== cki1 (Casein kinase I homolog 1), Schizosaccharomyces pombe ==

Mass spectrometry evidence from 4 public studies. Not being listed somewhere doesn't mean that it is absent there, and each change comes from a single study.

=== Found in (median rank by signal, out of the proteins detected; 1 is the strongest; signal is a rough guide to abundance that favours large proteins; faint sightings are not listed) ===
- cultured cells | #1400 of 3000 (2 studies, 1300 to 1500)

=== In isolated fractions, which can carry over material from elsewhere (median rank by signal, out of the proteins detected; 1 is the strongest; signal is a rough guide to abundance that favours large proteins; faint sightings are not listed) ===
- cultured cells, culture medium | #770 of 2800 (1 study)

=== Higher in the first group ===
- phosphate-free medium for 8 h vs before starvation, in Schizosaccharomyces pombe whole-cell lysates: 1.3x
- phosphate-free medium for 12 h vs before starvation, in Schizosaccharomyces pombe whole-cell lysates: 1.5x
- phosphate-free medium for 24 h vs before starvation, in Schizosaccharomyces pombe whole-cell lysates: 1.8x
- phosphate starvation for 12 h vs phosphate-replete medium, in culture medium of Schizosaccharomyces pombe cells grown in defined synthetic medium for 12 h: 1.6x (n=3)